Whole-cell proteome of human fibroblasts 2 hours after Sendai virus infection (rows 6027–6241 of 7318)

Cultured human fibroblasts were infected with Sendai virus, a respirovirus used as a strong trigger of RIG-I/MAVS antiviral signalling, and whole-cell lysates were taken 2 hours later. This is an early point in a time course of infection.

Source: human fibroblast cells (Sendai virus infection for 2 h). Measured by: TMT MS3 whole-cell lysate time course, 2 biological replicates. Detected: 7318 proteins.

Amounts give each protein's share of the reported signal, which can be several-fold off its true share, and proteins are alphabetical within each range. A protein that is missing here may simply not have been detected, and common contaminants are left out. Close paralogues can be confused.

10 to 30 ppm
{"symbol": "ABCD1", "protein id": "P33897", "protein name": "ATP-binding cassette sub-family D member 1"}
{"symbol": "ACAP3", "protein id": "Q96P50", "protein name": "Arf-GAP with coiled-coil, ANK repeat and PH domain-containing protein 3"}
{"symbol": "ACTBL2", "protein id": "Q562R1", "protein name": "Beta-actin-like protein 2"}
{"symbol": "ALDH1A2", "protein id": "O94788", "protein name": "Retinal dehydrogenase 2"}
{"symbol": "ANAPC5", "protein id": "Q9UJX4", "protein name": "Anaphase-promoting complex subunit 5"}
{"symbol": "ANKRD12", "protein id": "Q6UB98", "protein name": "Ankyrin repeat domain-containing protein 12"}
{"symbol": "AP5M1", "protein id": "Q9H0R1", "protein name": "AP-5 complex subunit mu-1"}
{"symbol": "APBB2", "protein id": "Q92870", "protein name": "Amyloid beta precursor protein binding family B member 2"}
{"symbol": "APLF", "protein id": "Q8IW19", "protein name": "Aprataxin and PNK-like factor"}
{"symbol": "APOE", "protein id": "P02649", "protein name": "Apolipoprotein E"}
{"symbol": "APOO", "protein id": "Q9BUR5", "protein name": "MICOS complex subunit MIC26"}
{"symbol": "ARL2BP", "protein id": "Q9Y2Y0", "protein name": "ADP-ribosylation factor-like protein 2-binding protein"}
{"symbol": "ARRB2", "protein id": "P32121", "protein name": "Beta-arrestin-2"}
{"symbol": "ARSK", "protein id": "Q6UWY0", "protein name": "Arylsulfatase K"}
{"symbol": "ATPAF1", "protein id": "Q5TC12", "protein name": "ATP synthase mitochondrial F1 complex assembly factor 1"}
{"symbol": "ATXN7", "protein id": "O15265", "protein name": "Ataxin-7"}
{"symbol": "B3GAT3", "protein id": "O94766", "protein name": "Galactosylgalactosylxylosylprotein 3-beta-glucuronosyltransferase 3"}
{"symbol": "BCL2L1", "protein id": "Q07817", "protein name": "Bcl-2-like protein 1"}
{"symbol": "BCL2L12", "protein id": "Q9HB09", "protein name": "Bcl-2-like protein 12"}
{"symbol": "BCS1L", "protein id": "Q9Y276", "protein name": "Mitochondrial chaperone BCS1"}
{"symbol": "BEND3", "protein id": "Q5T5X7", "protein name": "BEN domain-containing protein 3"}
{"symbol": "C18orf21", "protein id": "Q32NC0", "protein name": "UPF0711 protein C18orf21"}
{"symbol": "C1orf174", "protein id": "Q8IYL3", "protein name": "UPF0688 protein C1orf174"}
{"symbol": "C2CD2", "protein id": "Q9Y426", "protein name": "C2 domain-containing protein 2"}
{"symbol": "C6orf89", "protein id": "Q6UWU4", "protein name": "Bombesin receptor-activated protein C6orf89"}
{"symbol": "CABIN1", "protein id": "Q9Y6J0", "protein name": "Calcineurin-binding protein cabin-1"}
{"symbol": "CCM2", "protein id": "Q9BSQ5", "protein name": "Cerebral cavernous malformations 2 protein"}
{"symbol": "CD274", "protein id": "Q9NZQ7", "protein name": "Programmed cell death 1 ligand 1"}
{"symbol": "CD99L2", "protein id": "Q8TCZ2", "protein name": "CD99 antigen-like protein 2"}
{"symbol": "CDCA7L", "protein id": "Q96GN5", "protein name": "Cell division cycle-associated 7-like protein"}
{"symbol": "CDH6", "protein id": "P55285", "protein name": "Cadherin-6"}
{"symbol": "CEP57", "protein id": "Q86XR8", "protein name": "Centrosomal protein of 57 kDa"}
{"symbol": "CERS2", "protein id": "Q96G23", "protein name": "Ceramide synthase 2"}
{"symbol": "CERS5", "protein id": "Q8N5B7", "protein name": "Ceramide synthase 5"}
{"symbol": "CHAC2", "protein id": "Q8WUX2", "protein name": "Glutathione-specific gamma-glutamylcyclotransferase 2"}
{"symbol": "CIAO2B", "protein id": "Q9Y3D0", "protein name": "Cytosolic iron-sulfur assembly component 2B"}
{"symbol": "CISD3", "protein id": "P0C7P0", "protein name": "CDGSH iron-sulfur domain-containing protein 3, mitochondrial"}
{"symbol": "CLDND1", "protein id": "Q9NY35", "protein name": "Claudin domain-containing protein 1"}
{"symbol": "CNNM2", "protein id": "Q9H8M5", "protein name": "Metal transporter CNNM2"}
{"symbol": "COLGALT2", "protein id": "Q8IYK4", "protein name": "Procollagen galactosyltransferase 2"}
{"symbol": "COX15", "protein id": "Q7KZN9", "protein name": "Heme A synthase COX15"}
{"symbol": "CSF1", "protein id": "P09603", "protein name": "Macrophage colony-stimulating factor 1"}
{"symbol": "DDHD1", "protein id": "Q8NEL9", "protein name": "Phospholipase DDHD1"}
{"symbol": "DEGS1", "protein id": "O15121", "protein name": "Sphingolipid delta(4)-desaturase DES1"}
{"symbol": "DKK3", "protein id": "Q9UBP4", "protein name": "Dickkopf-related protein 3"}
{"symbol": "DNAJB5", "protein id": "O75953", "protein name": "DnaJ homolog subfamily B member 5"}
{"symbol": "DPAGT1", "protein id": "Q9H3H5", "protein name": "UDP-N-acetylglucosamine--dolichyl-phosphate N-acetylglucosaminephosphotransferase"}
{"symbol": "DPH6", "protein id": "Q7L8W6", "protein name": "Diphthine--ammonia ligase"}
{"symbol": "EBAG9", "protein id": "O00559", "protein name": "Receptor-binding cancer antigen expressed on SiSo cells"}
{"symbol": "ELP6", "protein id": "Q0PNE2", "protein name": "Elongator complex protein 6"}
{"symbol": "EMC10", "protein id": "Q5UCC4", "protein name": "ER membrane protein complex subunit 10"}
{"symbol": "ENC1", "protein id": "O14682", "protein name": "Ectoderm-neural cortex protein 1"}
{"symbol": "EPB41", "protein id": "P11171", "protein name": "Protein 4.1"}
{"symbol": "EPHA5", "protein id": "P54756", "protein name": "Ephrin type-A receptor 5"}
{"symbol": "EZH1", "protein id": "Q92800", "protein name": "Histone-lysine N-methyltransferase EZH1"}
{"symbol": "FAM162A", "protein id": "Q96A26", "protein name": "Protein FAM162A"}
{"symbol": "FAM83D", "protein id": "Q9H4H8", "protein name": "Protein FAM83D"}
{"symbol": "FAM83G", "protein id": "A6ND36", "protein name": "Protein FAM83G"}
{"symbol": "FAT3", "protein id": "Q8TDW7", "protein name": "Protocadherin Fat 3"}
{"symbol": "FGD6", "protein id": "Q6ZV73", "protein name": "FYVE, RhoGEF and PH domain-containing protein 6"}
{"symbol": "FGFR1OP2", "protein id": "Q9NVK5", "protein name": "FGFR1 oncogene partner 2"}
{"symbol": "GATC", "protein id": "O43716", "protein name": "Glutamyl-tRNA(Gln) amidotransferase subunit C, mitochondrial"}
{"symbol": "GCSH", "protein id": "P23434", "protein name": "Glycine cleavage system H protein, mitochondrial"}
{"symbol": "GGT7", "protein id": "Q9UJ14", "protein name": "Glutathione hydrolase 7"}
{"symbol": "GLRX5", "protein id": "Q86SX6", "protein name": "Glutaredoxin-related protein 5, mitochondrial"}
{"symbol": "GPC6", "protein id": "Q9Y625", "protein name": "Glypican-6"}
{"symbol": "GSKIP", "protein id": "Q9P0R6", "protein name": "GSK3B-interacting protein"}
{"symbol": "GSTM4", "protein id": "Q03013", "protein name": "Glutathione S-transferase Mu 4"}
{"symbol": "GSTT1", "protein id": "P30711", "protein name": "Glutathione S-transferase theta-1"}
{"symbol": "HACE1", "protein id": "Q8IYU2", "protein name": "E3 ubiquitin-protein ligase HACE1"}
{"symbol": "HTRA2", "protein id": "O43464", "protein name": "Serine protease HTRA2, mitochondrial"}
{"symbol": "HYPK", "protein id": "Q9NX55", "protein name": "Huntingtin-interacting protein K"}
{"symbol": "IFT25", "protein id": "Q9Y547", "protein name": "Intraflagellar transport protein 25 homolog"}
{"symbol": "INTS5", "protein id": "Q6P9B9", "protein name": "Integrator complex subunit 5"}
{"symbol": "ITPRIPL2", "protein id": "Q3MIP1", "protein name": "Inositol 1,4,5-trisphosphate receptor-interacting protein-like 2"}
{"symbol": "JUN", "protein id": "P05412", "protein name": "Transcription factor Jun"}
{"symbol": "KAT5", "protein id": "Q92993", "protein name": "Histone acetyltransferase KAT5"}
{"symbol": "KBTBD2", "protein id": "Q8IY47", "protein name": "Kelch repeat and BTB domain-containing protein 2"}
{"symbol": "KDM5D", "protein id": "Q9BY66", "protein name": "Lysine-specific demethylase 5D"}
{"symbol": "KEAP1", "protein id": "Q14145", "protein name": "Kelch-like ECH-associated protein 1"}
{"symbol": "KIF16B", "protein id": "Q96L93", "protein name": "Kinesin-like protein KIF16B"}
{"symbol": "KIZ", "protein id": "Q2M2Z5", "protein name": "Centrosomal protein kizuna"}
{"symbol": "KLF3", "protein id": "P57682", "protein name": "Krueppel-like factor 3"}
{"symbol": "KMT2E", "protein id": "Q8IZD2", "protein name": "Inactive histone-lysine N-methyltransferase 2E"}
{"symbol": "KPTN", "protein id": "Q9Y664", "protein name": "KICSTOR complex protein kaptin"}
{"symbol": "KRIT1", "protein id": "O00522", "protein name": "Krev interaction trapped protein 1"}
{"symbol": "L1RE1", "protein id": "Q9UN81", "protein name": "LINE-1 retrotransposable element ORF1 protein"}
{"symbol": "LDB1", "protein id": "Q86U70", "protein name": "LIM domain-binding protein 1"}
{"symbol": "LIN9", "protein id": "Q5TKA1", "protein name": "Protein lin-9 homolog"}
{"symbol": "LRP12", "protein id": "Q9Y561", "protein name": "Low-density lipoprotein receptor-related protein 12"}
{"symbol": "MAD2L1BP", "protein id": "Q15013", "protein name": "MAD2L1-binding protein"}
{"symbol": "MAP1LC3A", "protein id": "Q9H492", "protein name": "Microtubule-associated protein 1 light chain 3 alpha"}
{"symbol": "MAP3K2", "protein id": "Q9Y2U5", "protein name": "Mitogen-activated protein kinase kinase kinase 2"}
{"symbol": "MAP3K6", "protein id": "O95382", "protein name": "Mitogen-activated protein kinase kinase kinase 6"}
{"symbol": "MIGA2", "protein id": "Q7L4E1", "protein name": "Mitoguardin 2"}
{"symbol": "MLPH", "protein id": "Q9BV36", "protein name": "Melanophilin"}
{"symbol": "MSANTD2", "protein id": "Q6P1R3", "protein name": "Myb/SANT-like DNA-binding domain-containing protein 2"}
{"symbol": "MTARC2", "protein id": "Q969Z3", "protein name": "Mitochondrial amidoxime reducing component 2"}
{"symbol": "MTFR1L", "protein id": "Q9H019", "protein name": "Mitochondrial fission regulator 1-like"}
{"symbol": "MTX3", "protein id": "Q5HYI7", "protein name": "Metaxin-3"}
{"symbol": "NAA40", "protein id": "Q86UY6", "protein name": "N-alpha-acetyltransferase 40"}
{"symbol": "NAT14", "protein id": "Q8WUY8", "protein name": "Probable N-acetyltransferase 14"}
{"symbol": "NDUFAF7", "protein id": "Q7L592", "protein name": "Protein arginine methyltransferase NDUFAF7, mitochondrial"}
{"symbol": "NHS", "protein id": "Q6T4R5", "protein name": "Actin remodeling regulator NHS"}
{"symbol": "NKIRAS2", "protein id": "Q9NYR9", "protein name": "NF-kappa-B inhibitor-interacting Ras-like protein 2"}
{"symbol": "NLRP1", "protein id": "Q9C000", "protein name": "NACHT, LRR and PYD domains-containing protein 1"}
{"symbol": "NME3", "protein id": "Q13232", "protein name": "Nucleoside diphosphate kinase 3"}
{"symbol": "NR2C2AP", "protein id": "Q86WQ0", "protein name": "Nuclear receptor 2C2-associated protein"}
{"symbol": "NUSAP1", "protein id": "Q9BXS6", "protein name": "Nucleolar and spindle-associated protein 1"}
{"symbol": "OARD1", "protein id": "Q9Y530", "protein name": "ADP-ribose glycohydrolase OARD1"}
{"symbol": "ORC6", "protein id": "Q9Y5N6", "protein name": "Origin recognition complex subunit 6"}
{"symbol": "OSTM1", "protein id": "Q86WC4", "protein name": "Osteopetrosis-associated transmembrane protein 1"}
{"symbol": "PAN2", "protein id": "Q504Q3", "protein name": "PAN2-PAN3 deadenylation complex catalytic subunit PAN2"}
{"symbol": "PBLD", "protein id": "P30039", "protein name": "Phenazine biosynthesis-like domain-containing protein"}
{"symbol": "PCCB", "protein id": "P05166", "protein name": "Propionyl-CoA carboxylase beta chain, mitochondrial"}
{"symbol": "PCDHGC3", "protein id": "Q9UN70", "protein name": "Protocadherin gamma-C3"}
{"symbol": "PEX13", "protein id": "Q92968", "protein name": "Peroxisomal membrane protein PEX13"}
{"symbol": "PHF20", "protein id": "Q9BVI0", "protein name": "PHD finger protein 20"}
{"symbol": "PHTF2", "protein id": "Q8N3S3", "protein name": "Protein PHTF2"}
{"symbol": "PIMREG", "protein id": "Q9BSJ6", "protein name": "Protein PIMREG"}
{"symbol": "PLEKHA1", "protein id": "Q9HB21", "protein name": "Pleckstrin homology domain-containing family A member 1"}
{"symbol": "PLEKHA3", "protein id": "Q9HB20", "protein name": "Pleckstrin homology domain-containing family A member 3"}
{"symbol": "PLEKHO1", "protein id": "Q53GL0", "protein name": "Pleckstrin homology domain-containing family O member 1"}
{"symbol": "PLXNA3", "protein id": "P51805", "protein name": "Plexin-A3"}
{"symbol": "PMS1", "protein id": "P54277", "protein name": "PMS1 protein homolog 1"}
{"symbol": "PPT2", "protein id": "Q9UMR5", "protein name": "Lysosomal thioesterase PPT2"}
{"symbol": "PSMB9", "protein id": "P28065", "protein name": "Proteasome subunit beta type-9"}
{"symbol": "PTS", "protein id": "Q03393", "protein name": "6-pyruvoyl tetrahydrobiopterin synthase"}
{"symbol": "PTX3", "protein id": "P26022", "protein name": "Pentraxin-related protein PTX3"}
{"symbol": "RAB7B", "protein id": "Q96AH8", "protein name": "Ras-related protein Rab-7b"}
{"symbol": "RBKS", "protein id": "Q9H477", "protein name": "Ribokinase"}
{"symbol": "RCAN3", "protein id": "Q9UKA8", "protein name": "Calcipressin-3"}
{"symbol": "RFXANK", "protein id": "O14593", "protein name": "DNA-binding protein RFXANK"}
{"symbol": "RILPL2", "protein id": "Q969X0", "protein name": "RILP-like protein 2"}
{"symbol": "RING1", "protein id": "Q06587", "protein name": "E3 ubiquitin-protein ligase RING1"}
{"symbol": "RLIG1", "protein id": "Q8N999", "protein name": "RNA ligase 1"}
{"symbol": "RNASEH2C", "protein id": "Q8TDP1", "protein name": "Ribonuclease H2 subunit C"}
{"symbol": "RPAP1", "protein id": "Q9BWH6", "protein name": "RNA polymerase II-associated protein 1"}
{"symbol": "RSL24D1", "protein id": "Q9UHA3", "protein name": "Probable ribosome biogenesis protein RLP24"}
{"symbol": "RTKN", "protein id": "Q9BST9", "protein name": "Rhotekin"}
{"symbol": "RTL8C", "protein id": "A6ZKI3", "protein name": "Retrotransposon Gag-like protein 8C"}
{"symbol": "RWDD1", "protein id": "Q9H446", "protein name": "RWD domain-containing protein 1"}
{"symbol": "RWDD4", "protein id": "Q6NW29", "protein name": "RWD domain-containing protein 4"}
{"symbol": "S100PBP", "protein id": "Q96BU1", "protein name": "S100P-binding protein"}
{"symbol": "SASS6", "protein id": "Q6UVJ0", "protein name": "Spindle assembly abnormal protein 6 homolog"}
{"symbol": "SC5D", "protein id": "O75845", "protein name": "Lathosterol oxidase"}
{"symbol": "SCD5", "protein id": "Q86SK9", "protein name": "Stearoyl-CoA desaturase 5"}
{"symbol": "SCLY", "protein id": "Q96I15", "protein name": "Selenocysteine lyase"}
{"symbol": "SDHAF2", "protein id": "Q9NX18", "protein name": "Succinate dehydrogenase assembly factor 2, mitochondrial"}
{"symbol": "SEC14L1", "protein id": "Q92503", "protein name": "SEC14-like protein 1"}
{"symbol": "SELENOF", "protein id": "O60613", "protein name": "Selenoprotein F"}
{"symbol": "SERINC1", "protein id": "Q9NRX5", "protein name": "Serine incorporator 1"}
{"symbol": "SERPINF1", "protein id": "P36955", "protein name": "Pigment epithelium-derived factor"}
{"symbol": "SGIP1", "protein id": "Q9BQI5", "protein name": "SH3-containing GRB2-like protein 3-interacting protein 1"}
{"symbol": "SGMS1", "protein id": "Q86VZ5", "protein name": "Phosphatidylcholine:ceramide cholinephosphotransferase 1"}
{"symbol": "SHKBP1", "protein id": "Q8TBC3", "protein name": "SH3KBP1-binding protein 1"}
{"symbol": "SLBP", "protein id": "Q14493", "protein name": "Histone RNA hairpin-binding protein"}
{"symbol": "SLC30A4", "protein id": "O14863", "protein name": "Probable proton-coupled zinc antiporter SLC30A4"}
{"symbol": "SLC30A7", "protein id": "Q8NEW0", "protein name": "Zinc transporter 7"}
{"symbol": "SLC39A7", "protein id": "Q92504", "protein name": "Zinc transporter SLC39A7"}
{"symbol": "SNRPE", "protein id": "P62304", "protein name": "Small nuclear ribonucleoprotein E"}
{"symbol": "SOCS6", "protein id": "O14544", "protein name": "Suppressor of cytokine signaling 6"}
{"symbol": "SORBS2", "protein id": "O94875", "protein name": "Sorbin and SH3 domain-containing protein 2"}
{"symbol": "SS18", "protein id": "Q15532", "protein name": "Protein SSXT"}
{"symbol": "SSNA1", "protein id": "O43805", "protein name": "Microtubule nucleation factor SSNA1"}
{"symbol": "SUPT4H1", "protein id": "P63272", "protein name": "Transcription elongation factor SPT4"}
{"symbol": "SURF2", "protein id": "Q15527", "protein name": "Surfeit locus protein 2"}
{"symbol": "TAF3", "protein id": "Q5VWG9", "protein name": "Transcription initiation factor TFIID subunit 3"}
{"symbol": "TANC2", "protein id": "Q9HCD6", "protein name": "Protein TANC2"}
{"symbol": "TEAD1", "protein id": "P28347", "protein name": "Transcriptional enhancer factor TEF-1"}
{"symbol": "TENT5A", "protein id": "Q96IP4", "protein name": "Terminal nucleotidyltransferase 5A"}
{"symbol": "TEPSIN", "protein id": "Q96N21", "protein name": "AP-4 complex accessory subunit Tepsin"}
{"symbol": "TGFBR1", "protein id": "P36897", "protein name": "TGF-beta receptor type-1"}
{"symbol": "THSD4", "protein id": "Q6ZMP0", "protein name": "Thrombospondin type-1 domain-containing protein 4"}
{"symbol": "TMEM181", "protein id": "Q9P2C4", "protein name": "Transmembrane protein 181"}
{"symbol": "TMEM205", "protein id": "Q6UW68", "protein name": "Transmembrane protein 205"}
{"symbol": "TMEM245", "protein id": "Q9H330", "protein name": "Transmembrane protein 245"}
{"symbol": "TMEM63B", "protein id": "Q5T3F8", "protein name": "Mechanosensitive cation channel TMEM63B"}
{"symbol": "TMEM70", "protein id": "Q9BUB7", "protein name": "Transmembrane protein 70, mitochondrial"}
{"symbol": "TMEM9B", "protein id": "Q9NQ34", "protein name": "Transmembrane protein 9B"}
{"symbol": "TNFRSF12A", "protein id": "Q9NP84", "protein name": "Tumor necrosis factor receptor superfamily member 12A"}
{"symbol": "TNIP2", "protein id": "Q8NFZ5", "protein name": "TNFAIP3-interacting protein 2"}
{"symbol": "TP53", "protein id": "P04637", "protein name": "Cellular tumor antigen p53"}
{"symbol": "TRAF3IP2", "protein id": "O43734", "protein name": "E3 ubiquitin ligase TRAF3IP2"}
{"symbol": "TRAK2", "protein id": "O60296", "protein name": "Trafficking kinesin-binding protein 2"}
{"symbol": "TRIM11", "protein id": "Q96F44", "protein name": "E3 ubiquitin-protein ligase TRIM11"}
{"symbol": "TSPYL4", "protein id": "Q9UJ04", "protein name": "Testis-specific Y-encoded-like protein 4"}
{"symbol": "TTC33", "protein id": "Q6PID6", "protein name": "Tetratricopeptide repeat protein 33"}
{"symbol": "TTF1", "protein id": "Q15361", "protein name": "Transcription termination factor 1"}
{"symbol": "TUBG1", "protein id": "P23258", "protein name": "Tubulin gamma-1 chain"}
{"symbol": "TUT1", "protein id": "Q9H6E5", "protein name": "Speckle targeted PIP5K1A-regulated poly(A) polymerase"}
{"symbol": "TXNRD3", "protein id": "Q86VQ6", "protein name": "Thioredoxin reductase 3"}
{"symbol": "UBE2R2", "protein id": "Q712K3", "protein name": "Ubiquitin-conjugating enzyme E2 R2"}
{"symbol": "UBE2S", "protein id": "Q16763", "protein name": "Ubiquitin-conjugating enzyme E2 S"}
{"symbol": "UQCRH", "protein id": "P07919", "protein name": "Cytochrome b-c1 complex subunit 6, mitochondrial"}
{"symbol": "USP35", "protein id": "Q9P2H5", "protein name": "Ubiquitin carboxyl-terminal hydrolase 35"}
{"symbol": "VAMP2", "protein id": "P63027", "protein name": "Vesicle-associated membrane protein 2"}
{"symbol": "VKORC1L1", "protein id": "Q8N0U8", "protein name": "Vitamin K epoxide reductase complex subunit 1-like protein 1"}
{"symbol": "VMA12", "protein id": "Q8N511", "protein name": "Vacuolar ATPase assembly protein VMA12"}
{"symbol": "WDR13", "protein id": "Q9H1Z4", "protein name": "WD repeat-containing protein 13"}
{"symbol": "XIRP1", "protein id": "Q702N8", "protein name": "Xin actin-binding repeat-containing protein 1"}
{"symbol": "ZBTB4", "protein id": "Q9P1Z0", "protein name": "Zinc finger and BTB domain-containing protein 4"}
{"symbol": "ZBTB40", "protein id": "Q9NUA8", "protein name": "Zinc finger and BTB domain-containing protein 40"}
{"symbol": "ZBTB7B", "protein id": "O15156", "protein name": "Zinc finger and BTB domain-containing protein 7B"}
{"symbol": "ZC3H10", "protein id": "Q96K80", "protein name": "Zinc finger CCCH domain-containing protein 10"}
{"symbol": "ZFAND3", "protein id": "Q9H8U3", "protein name": "AN1-type zinc finger protein 3"}
{"symbol": "ZFP36L1", "protein id": "Q07352", "protein name": "mRNA decay activator protein ZFP36L1"}
{"symbol": "ZFYVE26", "protein id": "Q68DK2", "protein name": "Zinc finger FYVE domain-containing protein 26"}
{"symbol": "ZFYVE9", "protein id": "O95405", "protein name": "Zinc finger FYVE domain-containing protein 9"}
{"symbol": "ZNF407", "protein id": "Q9C0G0", "protein name": "Zinc finger protein 407"}
{"symbol": "ZNF428", "protein id": "Q96B54", "protein name": "Zinc finger protein 428"}
{"symbol": "ZNF503", "protein id": "Q96F45", "protein name": "Zinc finger protein 503"}
{"symbol": "ZNF703", "protein id": "Q9H7S9", "protein name": "Zinc finger protein 703"}
{"symbol": "ZNHIT6", "protein id": "Q9NWK9", "protein name": "Box C/D snoRNA protein 1"}
{"symbol": "ZSCAN18", "protein id": "Q8TBC5", "protein name": "Zinc finger and SCAN domain-containing protein 18"}